**UDP-glucose:glycoprotein glucosyltransferase 1 (Uggt1) in Mus musculus (entries 1 to 257 of 514)**

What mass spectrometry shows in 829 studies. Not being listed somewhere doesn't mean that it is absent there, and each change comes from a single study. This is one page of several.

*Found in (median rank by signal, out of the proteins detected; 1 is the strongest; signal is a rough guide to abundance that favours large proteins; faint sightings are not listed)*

NSC-34 cells; #38 of 6300 (1 study)
lacrimal gland; #23 of 1500 (1 study)
LLC cells; #63 of 5500 (1 study)
B16 cells; #65 of 5600 (1 study)
pancreatic islets; #66 of 5500 (7 studies, 45 to 430)
lung fibroblasts; #89 of 7100 (1 study)
dorsal root ganglion macrophages; #48 of 1900 (1 study)
ML-1 cells; #95 of 7000 (1 study)
colon epithelium (Mus musculus with Citrobacter rodentium); #98 of 6300 (1 study)
dendritic cells; #38 of 560 (1 study)
B16-F10 cells; #140 of 7400 (1 study)
Hepa 1-6 cells; #150 of 7800 (1 study)
KP-1 cells; #120 of 3600 (1 study)
liver sinusoidal endothelial cells; #160 of 6500 (1 study)
MIN6 cells; #160 of 5600 (2 studies, 52 to 270)
fibroblasts; #180 of 6400 (2 studies, 76 to 280)
embryo head; #200 of 7400 (1 study)
MutuDC cells; #190 of 6400 (1 study)
submandibular gland; #150 of 3900 (1 study)
dorsal root ganglion; #220 of 7900 (3 studies, 110 to 1100)
cortical astrocytes; #200 of 6500 (1 study)
liver endothelial cells; #160 of 4100 (1 study)
forebrain; #240 of 7600 (1 study)
lymph node T cells; #230 of 7000 (1 study)
AML cells; #210 of 5600 (1 study)
colon epithelial cells; #190 of 4700 (5 studies, 74 to 760)
sperm; #190 of 4200 (3 studies, 43 to 320)
preosteoclasts; #230 of 5600 (1 study)
spinal cord neural stem cells; #230 of 5400 (1 study)
spermatocytes; #260 of 7000 (1 study)
B cells; #250 of 6000 (3 studies, 150 to 280)
sublingual gland; #200 of 3900 (1 study)
bone marrow inflammatory monocytes; #260 of 6700 (1 study)
alveolar macrophages; #200 of 4000 (1 study)
spleen B cells; #250 of 5900 (2 studies, 240 to 260)
pulmonary artery smooth muscle cells; #160 of 2200 (1 study)
proximal colon; #260 of 5900 (1 study)
sciatic nerve; #280 of 6400 (5 studies, 220 to 2600)
lung neutrophils; #230 of 4000 (2 studies, 200 to 260)
podocytes; #270 of 5500 (2 studies, 260 to 280)
skin fibroblasts; #270 of 5400 (1 study)
pericytes; #270 of 5000 (1 study)
hepatocellular carcinoma tumor; #130 of 1100 (1 study)
peritoneal exudate cells; #270 of 4700 (1 study)
KPK cells; #240 of 3700 (1 study)
distal colon; #300 of 6000 (1 study)
glomeruli; #400 of 9700 (1 study)
blood basophils; #250 of 3700 (1 study)
cortical cultures (Mus musculus with Human alphaherpesvirus 1); #260 of 4100 (1 study)
cortical neurons (Mus musculus with West Nile virus); #290 of 4800 (1 study)
TtT/GF cells; #180 of 2000 (1 study)
diaphragm; #330 of 6100 (1 study)
N9 microglia; #340 of 6300 (1 study)
cortical cultures; #280 of 4200 (1 study)
LM3 cells; #320 of 5800 (1 study)
lung tumor; #300 of 5000 (2 studies, 190 to 420)
hepatoma cells; #400 of 8600 (1 study)
glomerular endothelial cells; #280 of 4000 (1 study)
Th2 cells; #390 of 7200 (2 studies, 140 to 640)
bone marrow monocytes; #300 of 4100 (1 study)
MH22a cells; #370 of 6300 (1 study)
naive CD4+ T cells; #280 of 3500 (4 studies, 250 to 400)
peritoneal mast cells; #330 of 4700 (1 study)
alveolar type 2 cells; #300 of 3700 (1 study)
T cells; #350 of 5100 (4 studies, 240 to 990)
activated B cells; #460 of 7800 (2 studies, 340 to 570)
cortical thymic epithelial cells; #290 of 2900 (1 study)
pancreas; #460 of 7000 (3 studies, 430 to 560)
ileum; #340 of 3800 (2 studies, 290 to 400)
naive CD8+ T cells; #380 of 4700 (2 studies, 360 to 400)
blood progenitor cells; #500 of 8300 (1 study)
granulosa cells; #320 of 3200 (1 study)
rectus femoris muscle; #300 of 2700 (1 study)
bone marrow-derived dendritic cells (Mus musculus with Murine coronavirus); #290 of 2600 (1 study)
Th17 cells; #400 of 4600 (2 studies, 160 to 640)
E0771 cells; #460 of 6000 (1 study)
spermatogonia; #460 of 5900 (2 studies, 440 to 470)
Hoxb8-FL cells; #310 of 2600 (1 study)
RAW264.7 cells; #420 of 4900 (5 studies, 300 to 920)
testis; #450 of 5500 (8 studies, middle half 320 to 810)
bone marrow neutrophils; #370 of 3700 (4 studies, 220 to 680)
mesangial cells; #360 of 3500 (1 study)
Neuro-2a cells; #450 of 5200 (4 studies, 370 to 810)
lineage-negative bone marrow cells; #390 of 4000 (1 study)
gastric epithelial cells; #410 of 4400 (1 study)
lymph node fibroblastic reticular cells; #330 of 2800 (1 study)
NCU10K cells; #380 of 3600 (1 study)
Y1 cells; #370 of 3400 (1 study)
spleen T cells; #370 of 3300 (1 study)
somites; #570 of 7500 (1 study)
Paneth cells (Mus musculus with Salmonella enterica); #450 of 4600 (1 study)
Hoxb8-derived neutrophils; #420 of 3900 (1 study)
spinal cord macrophages; #620 of 8400 (1 study)
Paneth cells; #470 of 4600 (1 study)
colon; #400 of 3300 (12 studies, middle half 340 to 590)
immortalized macrophages; #500 of 4900 (1 study)
anterior presomitic mesoderm; #620 of 7500 (1 study)
J774A.1 cells; #560 of 5900 (1 study)
cancer-associated fibroblasts; #540 of 5500 (1 study)
mIMCD-3 cells; #520 of 5100 (2 studies, 320 to 720)
cytotoxic T cells; #600 of 6600 (5 studies, 500 to 630)
Hoxb8 progenitor cells; #510 of 4800 (1 study)
C2C12 cells; #600 of 6100 (2 studies, 510 to 690)
retinal progenitor cells; #530 of 4700 (1 study)
posterior presomitic mesoderm; #680 of 7400 (1 study)
bone marrow pro/pre-B cells; #510 of 4200 (1 study)
muscle; #470 of 3500 (3 studies, 410 to 820)
T-cell blasts; #510 of 4100 (1 study)
large intestine; #680 of 7300 (1 study)
calvarial osteoblasts; #560 of 4800 (1 study)
cecum; #520 of 4200 (1 study)
reprogrammed hepatocytes; #500 of 3800 (1 study)
Ba/F3 cells; #570 of 4900 (3 studies, 480 to 630)
muscle satellite cells; #430 of 2700 (1 study)
kidney medullary cells; #540 of 4200 (1 study)
bEnd.3 cells; #610 of 5300 (2 studies, 310 to 910)
thymus; #740 of 7800 (3 studies, 290 to 1000)
osteoclasts; #490 of 3400 (1 study)
NIH-3T3 cells; #550 of 4300 (9 studies, middle half 270 to 700)
tenocytes; #670 of 6200 (1 study)
activated splenocytes; #610 of 5000 (1 study)
activated CD4+ T cells; #580 of 4600 (2 studies, 460 to 710)
type II pneumocytes; #340 of 1600 (1 study)
prostate; #480 of 3100 (2 studies, 300 to 660)
brain endothelial cells; #520 of 3700 (6 studies, 280 to 720)
gastruloids; #620 of 5000 (1 study)
bone marrow-derived dendritic cells; #470 of 2900 (2 studies, 280 to 670)
natural killer cells; #600 of 4600 (2 studies, 320 to 880)
embryonic fibroblasts; #620 of 4800 (26 studies, middle half 400 to 790)
CD4+ T cells; #700 of 6100 (9 studies, middle half 280 to 1000)
spinal cord stem cell cultures; #630 of 4900 (1 study)
preMegE bone marrow progenitors; #590 of 4200 (1 study)
spleen; #740 of 6600 (11 studies, middle half 380 to 1000)
cardiac outflow tract; #720 of 6200 (1 study)
forepaw; #540 of 3500 (1 study)
bone marrow-derived macrophages; #560 of 3600 (13 studies, middle half 170 to 690)
GT1-7 cells; #570 of 3700 (1 study)
gonadal white adipose tissue; #310 of 1000 (1 study)
lung adenocarcinoma cells; #710 of 5500 (1 study)
neocortex; #680 of 5100 (1 study)
microglia; #710 of 5600 (10 studies, middle half 470 to 930)
iKras PDAC cells; #690 of 5100 (1 study)
kidney glomerulus; #900 of 8800 (1 study)
small intestine epithelium; #630 of 4200 (2 studies, 490 to 760)
macrophages; #720 of 5500 (2 studies, 580 to 860)
embryonic cerebral cortex; #760 of 6200 (2 studies, 650 to 870)
peritoneal macrophages; #800 of 6800 (1 study)
hematopoietic stem cells; #710 of 5100 (2 studies, 580 to 840)
pancreatic epithelial cells; #730 of 5400 (1 study)
cultured microglia; #840 of 7000 (1 study)
small intestine; #720 of 5200 (3 studies, 430 to 900)
thoracic aorta; #670 of 4400 (2 studies, 380 to 950)
extensor digitorum longus muscle; #590 of 3400 (2 studies, 550 to 620)
epididymal white adipose tissue; #700 of 4800 (5 studies, 71 to 1100)
embryo; #740 of 5400 (2 studies, 680 to 810)
cardiomyocytes; #770 of 5800 (2 studies, 720 to 810)
intestinal epithelial cells; #860 of 7300 (1 study)
EpH4 cells; #430 of 1800 (1 study)
IMG microglial cells; #890 of 7700 (2 studies, 800 to 990)
monocytic MDSCs; #440 of 1900 (1 study)
mixed forebrain culture; #590 of 3300 (1 study)
head; #780 of 5800 (1 study)
cortico-hippocampal neurons; #630 of 3800 (1 study)
middle cerebral artery; #340 of 1100 (1 study)
CLU177 cells; #660 of 4100 (1 study)
3T3-L1 adipocytes; #560 of 3000 (1 study)
aortic arch; #460 of 1900 (2 studies, 140 to 770)
hematopoietic progenitor cells; #840 of 6600 (1 study)
MEF cells; #740 of 5100 (1 study)
Hoxb8-derived macrophages; #740 of 5100 (2 studies, 580 to 900)
round spermatids; #820 of 6100 (2 studies, 640 to 1000)
CD8+ T cells; #860 of 6500 (15 studies, middle half 510 to 1000)
liver-recruited macrophages; #730 of 4600 (1 study)
MII oocytes; #780 of 5200 (3 studies, 380 to 1000)
intestinal organoids; #740 of 4600 (3 studies, 410 to 970)
primary myoblasts; #780 of 5000 (2 studies, 320 to 1200)
preCFU-E bone marrow progenitors; #730 of 4400 (1 study)
colon enterocytes; #420 of 1500 (1 study)
visceral adipose tissue; #880 of 6300 (2 studies, 820 to 920)
RAW264.7 cells (Mus musculus with Streptococcus suis); #590 of 2800 (1 study)
back skin; #660 of 3600 (1 study)
cortical projection neurons; #420 of 1400 (1 study)
leukemia stem cells; #870 of 6100 (2 studies, 760 to 990)
gonadal adipose tissue; #900 of 6400 (1 study)
1-cell embryo; #500 of 2000 (2 studies, 500 to 510)
nucleus pulposus; #740 of 4300 (1 study)
MPC3 cells; #570 of 2500 (1 study)
lens; #630 of 3100 (2 studies, 610 to 660)
thalamus; #1100 of 8800 (1 study)
γδT17 cells; #900 of 6100 (1 study)
full-grown oocytes; #660 of 3200 (2 studies, 500 to 810)
gonadal white adipocytes; #1000 of 7600 (1 study)
neural retina; #920 of 6200 (2 studies, 740 to 1100)
fetal liver HSPCs; #720 of 3800 (1 study)
skin; #620 of 2700 (3 studies, 580 to 1700)
subcutaneous white adipose tissue; #930 of 6100 (3 studies, 870 to 1100)
ovary; #1000 of 6900 (2 studies, 480 to 1500)
colon absorptive progenitor cells; #490 of 1600 (1 study)
germinal vesicle oocytes; #740 of 3800 (2 studies, 520 to 950)
colon (Mus musculus with Citrobacter rodentium); #830 of 4700 (1 study)
neuroblastoma tumor; #1100 of 8200 (2 studies, 1000 to 1200)
colon secretory progenitor cells; #410 of 1100 (1 study)
Purkinje cells; #630 of 2600 (1 study)
lung; #880 of 5000 (21 studies, middle half 430 to 1100)
adipose tissue; #1000 of 6500 (1 study)
metaphase II oocytes; #510 of 1600 (1 study)
blastocyst; #820 of 4300 (4 studies, 580 to 1200)
nucleus accumbens; #920 of 5400 (1 study)
seminal vesicle; #300 of 560 (1 study)
periodontal ligament; #290 of 500 (1 study)
intestine; #1000 of 6000 (4 studies, 390 to 3000)
tendon; #720 of 3000 (2 studies, 600 to 840)
embryonic stem cells; #940 of 5000 (25 studies, middle half 660 to 1300)
BMA3.1A7 cells; #990 of 5500 (1 study)
liver; #920 of 4800 (89 studies, middle half 600 to 1200)
marginal zone B cells; #940 of 4900 (1 study)
splenic marginal zone B cells; #940 of 4900 (1 study)
astrocytes; #1100 of 6800 (2 studies, 1000 to 1200)
calvaria; #920 of 4600 (1 study)
bone marrow; #920 of 4400 (4 studies, 340 to 1200)
aorta; #820 of 3600 (5 studies, 540 to 1200)
CGR8 cells; #1100 of 6000 (1 study)
subcutaneous adipose tissue; #1100 of 6200 (2 studies, 930 to 1300)
splenic CD4+ T cells; #580 of 1700 (1 study)
soleus muscle; #920 of 4200 (7 studies, 490 to 1600)
pancreatic cancer cells; #1200 of 7100 (1 study)
skeletal muscle fibers; #620 of 1800 (1 study)
kidney abscess (Mus musculus with Staphylococcus aureus); #660 of 2100 (1 study)
CT26 cells; #660 of 2100 (1 study)
forearm bone; #1200 of 6400 (1 study)
blood myeloid cells; #1100 of 6000 (1 study)
splenic red pulp macrophages; #1200 of 6400 (1 study)
aortic root; #720 of 2400 (1 study)
superior mesenteric artery; #730 of 2400 (1 study)
muscle stem cells; #1100 of 5900 (2 studies, 680 to 1600)
bone marrow-derived macrophages (Mus musculus with Mycobacterium avium); #690 of 2100 (1 study)
right atrium; #1100 of 5500 (2 studies, 890 to 1300)
synovial fluid; #670 of 2000 (1 study)
hippocampal neurons; #1300 of 7300 (2 studies, 1200 to 1400)
cerebral microvessels; #730 of 2300 (1 study)
cardiac endothelial cells; #700 of 2100 (1 study)
skeletal muscle; #870 of 3300 (15 studies, middle half 600 to 1200)
mini-oocytes; #1200 of 6000 (1 study)
kidney; #1100 of 5100 (26 studies, middle half 850 to 1500)
Pfa1 cells; #990 of 4100 (1 study)
pelvis; #1200 of 6100 (1 study)
stomach; #1400 of 7700 (3 studies, 860 to 1400)
left atrium; #1100 of 5300 (2 studies, 910 to 1400)
hepatocytes; #980 of 3900 (5 studies, 180 to 2500)
pre-B cells; #860 of 3000 (2 studies, 850 to 860)
femur; #1200 of 6200 (1 study)
late 1-cell embryo; #1100 of 5200 (2 studies, 1000 to 1200)
C2C12 myoblasts; #650 of 1700 (1 study)
cecal submucosal edema; #720 of 2100 (1 study)
colon crypt stem cells; #630 of 1600 (1 study)
intestinal smooth muscle; #500 of 960 (1 study)
neural stem cells; #950 of 3600 (4 studies, 260 to 1200)